Title: gcy-3 (Aldose reductase) in Neurospora crassa

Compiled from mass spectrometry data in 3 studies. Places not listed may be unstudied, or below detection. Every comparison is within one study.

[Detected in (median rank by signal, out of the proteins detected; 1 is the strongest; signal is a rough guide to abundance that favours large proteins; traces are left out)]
* mycelium  rank 220 of 3600 (1 study)
* conidia  rank 390 of 3600 (1 study)
* cultured cells  rank 730 of 3200 (2 studies, 320 to 1100)